Title: NIPSNAP3A (Nipsnap homolog 3A), Sus scrofa

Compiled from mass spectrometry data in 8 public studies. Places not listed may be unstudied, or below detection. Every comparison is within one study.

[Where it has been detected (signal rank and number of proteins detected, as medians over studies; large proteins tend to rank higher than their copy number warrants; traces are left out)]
* stomach fundus: #380 of 2400 (1 study)
* skeletal muscle: #620 of 3000 (1 study)
* oocytes: #470 of 1700 (1 study)
* granulosa cells: #800 of 4300 (1 study)
* fermented sausage (Sus scrofa with Lactococcus lactis): #650 of 1900 (1 study)
* pancreas: #1300 of 6000 (1 study)
* peripheral blood mononuclear cells: #900 of 2800 (1 study)
* ileum: #1200 of 3300 (1 study)
* jejunum: #1200 of 3500 (1 study)
* stomach pylorus: #1200 of 3000 (1 study)
* duodenum: #1500 of 3500 (1 study)
* heart: #1400 of 2400 (1 study)
* distal colon: #1800 of 3200 (1 study)
* cecum: #2300 of 3500 (1 study)